Metabolites identified in mouse gallbladder

Mice received a single intraperitoneal dose of ampicillin, vancomycin or saline and were dissected one or six days later. The gallbladder, which stores bile made by the liver, was extracted in methanol and analysed by positive-mode LC-MS/MS. All conditions are pooled.

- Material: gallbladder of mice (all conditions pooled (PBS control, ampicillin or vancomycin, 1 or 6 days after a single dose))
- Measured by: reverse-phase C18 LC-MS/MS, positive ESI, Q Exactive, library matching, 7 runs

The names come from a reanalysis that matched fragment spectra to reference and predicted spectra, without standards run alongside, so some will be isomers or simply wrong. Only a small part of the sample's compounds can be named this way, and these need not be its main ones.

compound,runs_seen_in
Glycerophosphocholine,7/7
Ergothioneine,5/7
Adenosine,3/7
Cysteinylglycine,3/7
Glycocholic acid,3/7
Spermine,3/7
CAR 2:0,2/7
S-Adenosylmethionine,2/7

Glycocholic acid is a conjugated bile acid, as expected for stored bile. Taurine-conjugated bile acids, which make up most of mouse bile, do not appear in this short list, which reflects only what library matching could name.